Macaca mulatta KALRN – Kalirin

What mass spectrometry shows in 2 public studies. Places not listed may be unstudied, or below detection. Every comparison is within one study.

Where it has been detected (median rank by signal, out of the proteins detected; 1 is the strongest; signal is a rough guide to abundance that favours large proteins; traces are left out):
- superior temporal gyrus	rank 1800 of 6000 (1 study)
- frontal pole	rank 1900 of 6000 (1 study)
- supramarginal gyrus	rank 2000 of 6200 (1 study)
- seminal plasma	rank 1100 of 1600 (1 study)
- hippocampus	rank 2400 of 5800 (1 study)
- femoral vein	rank 2300 of 3300 (1 study)
- duodenum	rank 3400 of 5900 (1 study)
- cecum	rank 3800 of 6500 (1 study)
- stomach	rank 4400 of 6600 (1 study)